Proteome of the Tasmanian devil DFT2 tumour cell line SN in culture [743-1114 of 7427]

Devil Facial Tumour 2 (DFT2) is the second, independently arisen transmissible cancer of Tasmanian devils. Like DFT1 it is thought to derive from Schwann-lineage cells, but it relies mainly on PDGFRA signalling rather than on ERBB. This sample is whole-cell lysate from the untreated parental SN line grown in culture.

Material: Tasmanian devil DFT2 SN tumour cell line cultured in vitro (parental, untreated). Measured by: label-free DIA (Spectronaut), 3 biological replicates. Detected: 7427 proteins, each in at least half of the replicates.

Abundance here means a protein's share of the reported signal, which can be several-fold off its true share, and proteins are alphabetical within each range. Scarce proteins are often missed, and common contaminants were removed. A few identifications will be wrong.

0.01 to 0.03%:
- A0A7N4NZV7 – E2 ubiquitin-conjugating enzyme
- A0A7N4PBR4 – RRM domain-containing protein
- A0A7N4PGY2 – IF rod domain-containing protein
- A0A7N4PH42 – V-SNARE coiled-coil homology domain-containing protein
- A0A7N4PPI5 – RALY RNA binding protein like
- A0A7N4UZ40 – GB1/RHD3-type G domain-containing protein
- A2M – Alpha-2-macroglobulin [G3VI84]
- ACADSB – Acyl-CoA dehydrogenase short/branched chain [G3VCY3]
- ACADVL – Acyl-CoA dehydrogenase very long chain [A0A7N4PBD0]
- ACSL3 – Acyl-CoA synthetase long chain family member 3 [G3WPH3]
- ACSS2 – propionate--CoA ligase [A0A7N4P524]
- ACTR1A – Actin related protein 1A [A0A7N4UZD5]
- ADAM10 – ADAM metallopeptidase domain 10 [A0A7N4NG47]
- ADD3 – Adducin 3 [G3WTH2]
- ADH5 – S-(hydroxymethyl)glutathione dehydrogenase [G3VXL4]
- AHCY – Adenosylhomocysteinase [A0A7N4NRT2]
- AIFM1 – Apoptosis inducing factor mitochondria associated 1 [A0A7N4NKH3]
- AK3 – GTP:AMP phosphotransferase AK3, mitochondrial [A0A7N4NTC5]
- ALDH2 – Aldehyde dehydrogenase domain-containing protein [G3VPT3]
- ALDH3A2 – Aldehyde dehydrogenase [G3VXD5]
- ALDH6A1 – Aldehyde dehydrogenase 6 family member A1 [A0A7N4PTR8]
- ANP32B – Acidic leucine-rich nuclear phosphoprotein 32 family member [A0A7N4PET0]
- ANTXRL – Anthrax toxin receptor [A0A7N4NPX1]
- ANXA4 – Annexin [G3WNV2]
- ANXA7 – Annexin [G3VGI8]
- AP1G1 – AP-1 complex subunit gamma [G3WYA1]
- AP2A2 – AP-2 complex subunit alpha [G3VAH3]
- AP2B1 – AP complex subunit beta [A0A7N4PSJ9]
- API5 – Apoptosis inhibitor 5 [G3X3R9]
- APRT – Adenine phosphoribosyltransferase [A0A7N4PQ69]
- ARHGAP1 – Rho GTPase activating protein 1 [A0A7N4P562]
- ARL1 – ADP ribosylation factor like GTPase 1 [A0A7N4PWM2]
- ARL8B – ADP ribosylation factor like GTPase 8B [A0A7N4V1A4]
- ASAH1 – ceramidase [A0A7N4P892]
- ATP5F1D – ATP synthase F1 subunit delta [A0A7N4PDE7]
- ATP5MF – ATP synthase subunit f, mitochondrial [A0A7N4PQJ3]
- ATP5MG – ATP synthase subunit [A0A7N4PNJ2]
- ATP6V0D1 – ATPase H+ transporting V0 subunit d1 [A0A7N4NMX3]
- ATP6V1B2 – Vacuolar proton pump subunit B [G3WA14]
- BAG2 – BAG cochaperone 2 [A0A7N4UY88]
- BAG6 – BCL2-associated athanogene 6 [A0A7N4P777]
- BAX – Bcl-2 Bcl-2 homology region 1-3 domain-containing protein [A0A7N4PU30]
- BLVRB – Biliverdin reductase B [A0A7N4V1M7]
- BSG – Basigin (Ok blood group) [A0A7N4PAC7]
- CAD – CAD protein [A0A7N4P6H6]
- CARS1 – cysteine--tRNA ligase [A0A7N4NG96]
- CAST – Calpastatin [G3VLJ8]
- CCAR2 – Cell cycle and apoptosis regulator 2 [G3X2S2]
- CDC37 – Hsp90 co-chaperone Cdc37 [A0A7N4PV22]
- CFL2 – ADF-H domain-containing protein [A0A7N4PIS2]
- CHD4 – DNA helicase [A0A7N4P7G9]
- CIAPIN1 – Anamorsin [A0A7N4NSJ3]
- CNOT1 – CCR4-NOT transcription complex subunit 1 [G3WFQ5]
- COL15A1 – Collagen type XV alpha 1 chain [G3WWP1]
- COPE – Coatomer subunit epsilon [A0A7N4PVN0]
- COPG1 – Coatomer subunit gamma [A0A7N4NKS6]
- COPS4 – COP9 signalosome complex subunit 4 [G3W0X5]
- CORO6 – Coronin [A0A7N4PF41]
- COX2 – Cytochrome c oxidase subunit 2 [G1FKC1]
- CPNE3 – Copine 3 [G3VWY6]
- CSDE1 – Cold shock domain containing E1 [G3W7N2]
- CSNK2A1 – Protein kinase domain-containing protein [G3VX45]
- CSNK2B – Casein kinase II subunit beta [A0A7N4NV50]
- CSRP1 – Cysteine and glycine rich protein 1 [A0A7N4V3J3]
- CSRP2 – Cysteine and glycine rich protein 2 [G3VT96]
- CSTF3 – Cleavage stimulation factor subunit 3 [G3X135]
- CTNND1 – Catenin delta 1 [G3WTI8]
- CTTN – Cortactin [G3VSZ1]
- CUL4A – Cullin 4A [G3WWG3]
- CYBC1 – Essential for reactive oxygen species protein [A0A7N4PYV8]
- DCTN1 – Dynactin subunit 1 [A0A7N4NKZ9]
- DCTN3 – Dynactin subunit 3 [A0A7N4NGD4]
- DDAH2 – dimethylargininase [G3VW52]
- DDX6 – RNA helicase [A0A7N4NJ88]
- DIPK2A – Divergent protein kinase domain 2A [A0A7N4NVN4]
- DLAT – Acetyltransferase component of pyruvate dehydrogenase complex [G3WHY3]
- DNAJA3 – DnaJ heat shock protein family (Hsp40) member A3 [A0A7N4NG52]
- DNAJB11 – J domain-containing protein [G3W8U9]
- DNM1L – Dynamin 1 like [G3VK25]
- DNM2 – dynamin GTPase [G3VWD6]
- DOCK7 – Dedicator of cytokinesis 7 [A0A7N4PV85]
- DPM1 – Dolichol-phosphate mannosyltransferase subunit 1 [A0A7N4PZX0]
- DPP3 – Dipeptidyl peptidase 3 [A0A7N4P2W4]
- DPP7 – Dipeptidyl peptidase 7 [G3WBF6]
- DRG1 – Developmentally regulated GTP binding protein 1 [A0A7N4P4H6]
- DUT – Deoxyuridine 5'-triphosphate nucleotidohydrolase [A0A7N4PQC6]
- DYNC1I2 – Dynein cytoplasmic 1 intermediate chain 2 [G3WRD4]
- DYNC1LI1 – Dynein light intermediate chain [A0A7N4NV22]
- DYNLRB2 – Dynein light chain roadblock-type 2 [A0A7N4P281]
- ECI2 – Enoyl-CoA delta isomerase 2 [A0A7N4PYD5]
- EDC4 – Enhancer of mRNA-decapping protein 4 [A0A7N4NMS8]
- EFHD1 – EF-hand domain-containing protein [A0A7N4PYY8]
- EHD4 – EH domain containing 4 [G3W149]
- EIF1B – SUI1 domain-containing protein [A0A7N4V023]
- EIF3J – Eukaryotic translation initiation factor 3 subunit J [A0A7N4PGB7]
- EIF3M – Eukaryotic translation initiation factor 3 subunit M [G3WZE6]
- EIF4G2 – Eukaryotic translation initiation factor 4 gamma 2 [A0A7N4P9U0]
- EIF5 – Eukaryotic translation initiation factor 5 [G3WXG2]
- EIF5B – Eukaryotic translation initiation factor 5B [G3W8R4]
- ELAVL3 – ELAV-like protein [A0A7N4PWE9]
- ELP1 – Elongator complex protein 1 [A0A7N4P8H0]
- EMC1 – ER membrane protein complex subunit 1 [G3W3B1]
- EMC3 – ER membrane protein complex subunit 3 [A0A7N4NRH3]
- EML4 – EMAP like 4 [G3WFN5]
- ENDOD1 – Endonuclease domain containing 1 [G3WV10]
- EPB41L2 – Erythrocyte membrane protein band 4.1 like 2 [A0A7N4NKI0]
- EPG5 – Ectopic P-granules 5 autophagy tethering factor [A0A7N4PYG9]
- ERLIN2 – Erlin [G3WV19]
- ESD – S-formylglutathione hydrolase [A0A7N4NP77]
- ESYT1 – Extended synaptotagmin 1 [G3VR80]
- ETF1 – Eukaryotic peptide chain release factor subunit 1 [A0A7N4PT35]
- ETFA – Electron transfer flavoprotein subunit alpha [A0A7N4NXL2]
- ETFB – Electron transfer flavoprotein subunit beta [A0A7N4PCC8]
- EZR – Ezrin [G3W6E9]
- FAR1 – Fatty acyl-CoA reductase [A0A7N4V7I8]
- FERMT2 – FERM domain containing kindlin 2 [A0A7N4NI85]
- FKBP9 – peptidylprolyl isomerase [A0A7N4PKB9]
- FSCN1 – Fascin [G3VLI9]
- FXR1 – RNA-binding protein FXR1 [A0A7N4PGE9]
- G3W0E4 – Acyl-CoA dehydrogenase/oxidase C-terminal domain-containing protein
- G3W761 – Endoplasmic reticulum resident protein 29
- GALE – UDP-galactose-4-epimerase [A0A7N4PMV9]
- GAMT – guanidinoacetate N-methyltransferase [A0A7N4PCN8]
- GARS1 – Glycine--tRNA ligase [A0A7N4PTH0]
- GART – Trifunctional purine biosynthetic protein adenosine-3 [G3W376]
- GET3 – Guided entry of tail-anchored proteins factor 3, ATPase [A0A7N4V5E7]
- GFRA1 – GDNF family receptor alpha-1 [A0A7N4NUZ2]
- GLG1 – Golgi apparatus protein 1 [G3VJR6]
- GLOD4 – Glyoxalase domain containing 4 [G3WE18]
- GLRX3 – Glutaredoxin 3 [G3VU29]
- GLS – glutaminase [A0A7N4NHM6]
- GMPR2 – GMP reductase [G3VMX0]
- GNA11 – G protein subunit alpha 11 [G3VV35]
- GNAI3 – G protein subunit alpha i3 [A0A7N4PII7]
- GNAQ – G protein subunit alpha q [G3W7B2]
- GNPDA1 – Glucosamine-6-phosphate isomerase [G3WIU8]
- GPX1 – Glutathione peroxidase [A0A7N4PD37]
- GSPT1 – Tr-type G domain-containing protein [G3VUE2]
- GSR – glutathione-disulfide reductase [A0A7N4PPS9]
- HCFC1 – Fibronectin type-III domain-containing protein [G3VVZ4]
- HDGFL2 – PWWP domain-containing protein [G3VGL5]
- HEXA – Beta-hexosaminidase [A0A7N4UYM6]
- HMGCS1 – Hydroxymethylglutaryl-CoA synthase [A0A7N4PZ86]
- HNRNPLL – Heterogeneous nuclear ribonucleoprotein L like [A0A7N4V281]
- HP1BP3 – Heterochromatin protein 1 binding protein 3 [A0A7N4NWR2]
- HS2ST1 – Heparan sulfate 2-O-sulfotransferase 1 [G3VQJ2]
- HSD17B12 – Hydroxysteroid 17-beta dehydrogenase 12 [A0A7N4PH81]
- HSD17B4 – Hydroxysteroid 17-beta dehydrogenase 4 [G3VS44]
- HSDL2 – Hydroxysteroid dehydrogenase like 2 [A0A7N4PMB3]
- HUWE1 – HECT-type E3 ubiquitin transferase [G3VDH6]
- IDE – Insulin degrading enzyme [A0A7N4NTG6]
- ILK – Integrin-linked protein kinase [G3W679]
- IQGAP1 – IQ motif containing GTPase activating protein 1 [G3W3A3]
- JCAD – Junctional cadherin 5 associated [G3WNR5]
- KPNA6 – Importin subunit alpha [G3VZX6]
- KRT14 – IF rod domain-containing protein [G3VZP3]
- LAMB1 – Laminin subunit beta 1 [G3VPS4]
- LBR – Delta(14)-sterol reductase LBR [A0A7N4V0Y1]
- LIPA – AB hydrolase-1 domain-containing protein [A0A7N4PIS3]
- LMAN1 – Lectin, mannose binding 1 [G3WF80]
- LOC100915796 – Uncharacterized protein [A0A7N4NHB0]
- LOC100916549 – RRM domain-containing protein [A0A7N4NS13]
- LOC100918961 – Aldehyde dehydrogenase domain-containing protein [G3WEY3]
- LOC100920732 – Ribosomal protein L39 [A0A7N4PFJ2]
- LOC100920969 – Carbonyl reductase (NADPH) [G3W3S2]
- LOC100921220 – Myosin heavy chain 1 [G3W8L9]
- LOC100922461 – Cytochrome c oxidase subunit 6B1 [A0A7N4PG28]
- LOC100927168 – Histone H3 [A0A7N4PNG9]
- LOC100928142 – LUC7 like 2, pre-mRNA splicing factor [A0A7N4Q024]
- LOC100928872 – Prealbumin-like fold domain-containing protein [A0A7N4UXT7]
- LOC100930436 – Alpha-aspartyl dipeptidase [A0A7N4PN37]
- LOC100930609 – DJ-1/PfpI domain-containing protein [G3WR33]
- LOC100932208 – Uncharacterized protein [G3WJJ2]
- LOC100933051 – Protein kinase domain-containing protein [A0A7N4Q0B5]
- LOC100933548 – Cathepsin L [G3W3P3]
- LOC100934572 – RNA helicase [A0A7N4PTP8]
- LOC105749295 – Serpin domain-containing protein [A0A7N4PFR7]
- LOC105751110 – U1 small nuclear ribonucleoprotein C [A0A7N4PZ02]
- LOC116420230 – HAUS augmin like complex subunit 7 [A0A7N4P978]
- LONP1 – Lon protease homolog, mitochondrial [G3WK87]
- LPP – LIM domain containing preferred translocation partner in lipoma [A0A7N4V7V9]
- LRPAP1 – LDL receptor related protein associated protein 1 [G3WP11]
- LSM14A – LSM14A mRNA processing body assembly factor [A0A7N4V0G4]
- LSM3 – U6 snRNA-associated Sm-like protein LSm3 [A0A7N4NS42]
- LSM4 – U6 snRNA-associated Sm-like protein LSm4 [A0A7N4UYF3]
- LSS – Terpene cyclase/mutase family member [G3VPR6]
- MANF – Mesencephalic astrocyte derived neurotrophic factor [A0A7N4Q138]
- MAP3K11 – mitogen-activated protein kinase kinase kinase [G3VMW0]
- MARCKSL1 – MARCKS like 1 [A0A7N4PS40]
- MAT2B – Methionine adenosyltransferase 2 subunit beta [A0A7N4NK77]
- MBNL1 – Muscleblind like splicing regulator 1 [G3X1Y1]
- MCM2 – DNA replication licensing factor MCM2 [G3W5H9]
- MCM4 – DNA replication licensing factor MCM4 [G3WYJ3]
- MCM6 – DNA replication licensing factor MCM6 [G3VB39]
- MGST3 – Microsomal glutathione S-transferase 3 [G3WUV2]
- MPP1 – 55 kDa erythrocyte membrane protein [G3VK29]
- MRPS30 – Mitochondrial ribosomal protein S30 [A0A7N4PQW6]
- MSH2 – DNA mismatch repair protein [G3VBH0]
- MTA2 – Metastasis associated 1 family member 2 [A0A7N4NN26]
- MVP – Major vault protein [A0A7N4NSX3]
- NAP1L4 – Nucleosome assembly protein 1 like 4 [G3VF39]
- NAPA – NSF attachment protein alpha [A0A7N4NQK1]
- NASP – Nuclear autoantigenic sperm protein [G3W1L9]
- NDUFA13 – NADH dehydrogenase [ubiquinone] 1 alpha subcomplex subunit 13 [A0A7N4PSJ7]
- NDUFA2 – NADH dehydrogenase [ubiquinone] 1 alpha subcomplex subunit 2 [A0A7N4PNZ1]
- NDUFB10 – NADH dehydrogenase [ubiquinone] 1 beta subcomplex subunit 10 [G3WR40]
- NDUFB6 – NADH dehydrogenase [ubiquinone] 1 beta subcomplex subunit 6 [A0A7N4NRS7]
- NDUFS3 – NADH dehydrogenase [ubiquinone] iron-sulfur protein 3, mitochondrial [A0A7N4P8B6]
- NDUFS7 – NADH dehydrogenase [ubiquinone] iron-sulfur protein 7, mitochondrial [G3WLN5]
- NDUFV1 – NADH dehydrogenase [ubiquinone] flavoprotein 1, mitochondrial [A0A7N4PMS2]
- NIBAN2 – Niban apoptosis regulator 2 [A0A7N4PQ12]
- NIPSNAP1 – Nipsnap homolog 1 [A0A7N4Q1C4]
- NIPSNAP2 – NIPSNAP domain-containing protein [A0A7N4PRR1]
- NLN – Neurolysin [G3WIE6]
- NMRAL1 – NmrA-like domain-containing protein [G3W668]
- NOC2L – Nucleolar complex protein 2 homolog [A0A7N4PL90]
- NOP58 – NOP58 ribonucleoprotein [G3WD26]
- NSFL1C – NSFL1 cofactor p47 [A0A7N4NJ00]
- NSUN2 – tRNA (cytosine(34)-C(5))-methyltransferase [G3WBW8]
- NUDT5 – Nudix hydrolase 5 [A0A7N4PED1]
- NUMA1 – Nuclear mitotic apparatus protein 1 [A0A7N4V0A7]
- NUP205 – Nucleoporin 205 [G3WNP3]
- OGDH – oxoglutarate dehydrogenase (succinyl-transferring) [G3WW88]
- P4HA1 – procollagen-proline 4-dioxygenase [A0A7N4PFX5]
- PABPN1 – Poly(A) binding protein nuclear 1 [A0A7N4PFS0]
- PACSIN2 – Protein kinase C and casein kinase substrate in neurons 2 [A0A7N4PDD7]
- PAPSS1 – 3'-phosphoadenosine 5'-phosphosulfate synthase 1 [G3W5D5]
- PAXBP1 – PAX3 and PAX7 binding protein 1 [G3W1S5]
- PDLIM1 – PDZ and LIM domain 1 [G3WKQ6]
- PDLIM4 – PDZ and LIM domain 4 [A0A7N4PP68]
- PFAS – phosphoribosylformylglycinamidine synthase [G3WG54]
- PFKP – ATP-dependent 6-phosphofructokinase [A0A7N4P860]
- PFN2 – Profilin [A0A7N4PCY6]
- PGM1 – phosphoglucomutase (alpha-D-glucose-1,6-bisphosphate-dependent) [A0A7N4NKW5]
- PHF2 – PHD finger protein 2 [G3WP90]
- PLOD3 – procollagen-lysine 5-dioxygenase [G3VFK0]
- PMPCB – Peptidase, mitochondrial processing subunit beta [G3VDB2]
- POGLUT2 – Protein O-glucosyltransferase 2 [G3WF10]
- POMK – Protein O-mannose kinase [G3X2V1]
- PPP1R7 – Protein phosphatase 1 regulatory subunit 7 [G3WEZ7]
- PPP2R2A – Serine/threonine-protein phosphatase 2A 55 kDa regulatory subunit B [A0A7N4PDH2]
- PPP2R5D – Serine/threonine-protein phosphatase 2A 56 kDa regulatory subunit [G3WEB3]
- PPP3CB – Serine/threonine-protein phosphatase [A0A7N4V5F4]
- PPP4C – Serine/threonine-protein phosphatase [A0A7N4PUN6]
- PRDX2 – Peroxiredoxin 2 [G3WSH0]
- PRKAR1A – Protein kinase cAMP-dependent type I regulatory subunit alpha [G3W1N0]
- PRKRA – Protein activator of interferon induced protein kinase EIF2AK2 [G3W824]
- PRMT5 – Protein arginine N-methyltransferase 5 [G3WII7]
- PRPF19 – Pre-mRNA-processing factor 19 [G3W6C3]
- PRPF8 – Pre-mRNA processing factor 8 [G3VV91]
- PRR3 – C3H1-type domain-containing protein [A0A7N4PUE2]
- PRXL2A – Uncharacterized protein [G3VKR0]
- PSAP – Prosaposin [A0A7N4NJX3]
- PSIP1 – PC4 and SFRS1 interacting protein 1 [G3X0Q8]
- PSMB3 – Proteasome subunit beta [A0A7N4PTH7]
- PSMD1 – 26S proteasome non-ATPase regulatory subunit 1 [A0A7N4PTJ7]
- PSMD2 – 26S proteasome non-ATPase regulatory subunit 2 [G3VT70]
- PSMD4 – 26S proteasome non-ATPase regulatory subunit 4 [A0A7N4P2Y2]
- PSMD5 – 26S proteasome non-ATPase regulatory subunit 5 [G3WXX1]
- PSMD6 – Proteasome 26S subunit, non-ATPase 6 [G3WGB8]
- PSMD8 – 26S proteasome non-ATPase regulatory subunit 8 [A0A7N4NYD7]
- PSME3 – Proteasome activator subunit 3 [A0A7N4P9V5]
- PTMS – Parathymosin [A0A7N4PYH0]
- PTPA – Serine/threonine-protein phosphatase 2A activator [G3VB42]
- PTPDC1 – Protein tyrosine phosphatase domain containing 1 [A0A7N4PLU6]
- PUF60 – Poly(U)-binding-splicing factor PUF60 [G3VWX1]
- PYCR3 – Pyrroline-5-carboxylate reductase [A0A7N4V1Q9]
- PYGB – Alpha-1,4 glucan phosphorylase [G3WZB9]
- RAB13 – RAB13, member RAS oncogene family [A0A7N4P3I7]
- RAB32 – Ras-related protein Rab [G3W0Z9]
- RAB34 – RAB34, member RAS oncogene family [G3WNT1]
- RAD23A – RAD23 homolog A, nucleotide excision repair protein [A0A7N4PQT9]
- RAP2A – Ras-related protein Rap-2 [A0A7N4PM90]
- RBM8A – RNA-binding protein 8A [G3X2V4]
- RCN3 – Reticulocalbin 3 [A0A7N4NR11]
- REEP5 – Receptor expression-enhancing protein [A0A7N4NWG1]
- RNH1 – Ribonuclease inhibitor [A0A7N4V273]
- RNMT – mRNA cap guanine-N7 methyltransferase [A0A7N4PMF9]
- RNPEP – Arginyl aminopeptidase [G3WDA9]
- RNPS1 – RNA-binding protein with serine-rich domain 1 [A0A7N4PM12]
- RPA1 – Replication protein A subunit [G3W199]
- RPF1 – Ribosome production factor 1 homolog [G3WZ50]
- RPL22L1 – Ribosomal protein L22 like 1 [A0A7N4UZN1]
- RPL32 – Ribosomal protein L32 [G3WHS6]
- RPL37A – Ribosomal protein L37a [A0A7N4PPU2]
- RPL7L1 – Ribosomal protein L7 like 1 [G3WCG7]
- RPS27A – Ubiquitin-ribosomal protein eS31 fusion protein [A0A7N4NX21]
- RRM1 – Ribonucleoside-diphosphate reductase [G3WDV0]
- RTRAF – RNA transcription, translation and transport factor protein [A0A7N4PRE9]
- SAE1 – SUMO1 activating enzyme subunit 1 [A0A7N4NRL7]
- SAMM50 – SAMM50 sorting and assembly machinery component [A0A7N4UYY2]
- SART3 – Spliceosome associated factor 3, U4/U6 recycling protein [G3WB92]
- SCCPDH – Saccharopine dehydrogenase (putative) [A0A7N4PDD3]
- SDHB – Succinate dehydrogenase [ubiquinone] iron-sulfur subunit, mitochondrial [G3W0L9]
- SEC11A – Signal peptidase complex catalytic subunit SEC11 [G3WU22]
- SEC23A – Protein transport protein SEC23 [G3VJ42]
- SEC31A – SEC31 homolog A, COPII coat complex component [A0A7N4NRT4]
- SEC61A2 – SEC61 translocon subunit alpha 2 [G3W5D3]
- SEC61G – Protein transport protein Sec61 subunit gamma [G3WGP8]
- SETD1A – SET domain containing 1A, histone lysine methyltransferase [A0A7N4NNA9]
- SF3A1 – Splicing factor 3a subunit 1 [A0A7N4Q132]
- SF3A3 – Splicing factor 3a subunit 3 [A0A7N4V7H1]
- SF3B2 – SAP domain-containing protein [A0A7N4NL32]
- SGTA – SGTA homodimerisation domain-containing protein [G3WEQ9]
- SH3GL1 – SH3 domain containing GRB2 like 1, endophilin A2 [G3VCP8]
- SH3PXD2A – SH3 and PX domains 2A [A0A7N4PDP9]
- SLC25A29 – Solute carrier family 25 member 29 [A0A7N4PAR4]
- SMARCA5 – SWI/SNF related, matrix associated, actin dependent regulator of chromatin, subfamily a, member 5 [G3W2X4]
- SMC1A – Structural maintenance of chromosomes protein [G3VXR0]
- SMCHD1 – Structural maintenance of chromosomes flexible hinge domain containing 1 [G3VI46]
- SNRNP200 – Activating signal cointegrator 1 complex subunit 3 [G3VCE4]
- SNRPA – U1 small nuclear ribonucleoprotein A [G3VM00]
- SNTB2 – Syntrophin beta 2 [A0A7N4NMJ8]
- SNX12 – PX domain-containing protein [A0A7N4PTE1]
- SNX5 – Sorting nexin [G3X2K2]
- SPARC – SPARC [A0A7N4P5G0]
- SPCS2 – Signal peptidase complex subunit 2 [A0A7N4PTX8]
- SRSF5 – Serine and arginine rich splicing factor 5 [G3VJA0]
- SSR3 – Translocon-associated protein subunit gamma [A0A7N4V684]
- SSR4 – Translocon-associated protein subunit delta [G3VGK4]
- STMN2 – Stathmin 2 [A0A7N4PVN1]
- STRAP – Serine/threonine kinase receptor associated protein [G3WK02]
- SUCLG2 – Succinate--CoA ligase [A0A7N4PID6]
- SWAP70 – Switching B cell complex subunit SWAP70 [G3X2W1]
- TARDBP – TAR DNA-binding protein 43 [A0A7N4V0Z2]
- TAX1BP3 – PDZ domain-containing protein [A0A7N4PRS6]
- TCEA1 – Transcription elongation factor [A0A7N4NXV8]
- TCERG1 – Transcription elongation regulator 1 [A0A7N4NLA8]
- TECR – very-long-chain enoyl-CoA reductase [G3VD98]
- TFCP2 – Grh/CP2 DB domain-containing protein [A0A7N4PIU0]
- THRAP3 – Thyroid hormone receptor associated protein 3 [A0A7N4NIB8]
- THY1 – Thy-1 cell surface antigen [A0A7N4PK05]
- TM9SF2 – Transmembrane 9 superfamily member [G3W7A9]
- TMED10 – Transmembrane p24 trafficking protein 10 [A0A7N4PJQ6]
- TMED5 – GOLD domain-containing protein [A0A7N4PLW7]
- TMED7 – GOLD domain-containing protein [A0A7N4PUI4]
- TMEM131L – Transmembrane 131 like [G3W0G3]
- TMEM43 – Transmembrane protein 43 [A0A7N4UXK2]
- TMOD3 – Tropomodulin 3 [A0A7N4UY26]
- TNS3 – Tensin 3 [A0A7N4PEM8]
- TOM1 – Target of myb1 membrane trafficking protein [G3X3S3]
- TOMM70 – Translocase of outer mitochondrial membrane 70 [A0A7N4Q1N9]
- TPR – Nucleoprotein TPR [G3WRH1]
- TRA2B – RRM domain-containing protein [A0A7N4PXK7]
- TRAP1 – TNF receptor associated protein 1 [G3WNX9]
- TSEN34 – tRNA-splicing endonuclease subunit Sen34 [A0A7N4NUC3]
- TSN – Translin [G3WE39]
- TUBA8 – Tubulin alpha chain [G3WFK2]
- TWF1 – Twinfilin actin binding protein 1 [G3WN33]
- TXNDC12 – Thioredoxin domain-containing protein 12 [A0A7N4P393]
- TXNDC17 – Thioredoxin domain-containing protein 17 [A0A7N4NT36]
- TXNRD1 – thioredoxin-disulfide reductase [G3W0Q3]
- UBA2 – SUMO-activating enzyme subunit 2 [G3VHX6]
- UBE2E2 – Ubiquitin conjugating enzyme E2 E2 [A0A7N4NRS6]
- UBE2L3 – UBC core domain-containing protein [A0A7N4P0B3]
- UBE2V2 – Ubiquitin conjugating enzyme E2 V2 [A0A7N4NTP8]
- UBL4A – Ubiquitin-like protein 4A [A0A7N4P9G1]
- UBTF – Upstream binding transcription factor [A0A7N4NL02]
- UFL1 – E3 UFM1-protein ligase 1 [G3WQV2]
- UFSP2 – UFM1 specific peptidase 2 [A0A7N4PNU9]
- UGGT1 – UDP-glucose glycoprotein glucosyltransferase 1 [G3WL95]
- UQCRB – Cytochrome b-c1 complex subunit 7 [G3VRF0]
- USO1 – USO1 vesicle transport factor [A0A7N4V244]
- USP39 – ubiquitinyl hydrolase 1 [A0A7N4NYD5]
- VAPB – VAMP associated protein B and C [G3WU80]
- VKORC1 – vitamin-K-epoxide reductase (warfarin-sensitive) [A0A7N4V029]
- VPS29 – Vacuolar protein sorting-associated protein 29 [G3WP46]
- WARS1 – Tryptophan--tRNA ligase, cytoplasmic [G3WLE5]
- XPO1 – Exportin 1 [A0A7N4P1V0]
- YBX3 – CSD domain-containing protein [G3VKK4]
- ZMPSTE24 – CAAX prenyl protease [G3VVZ6]
- ZYX – Zyxin [G3VX03]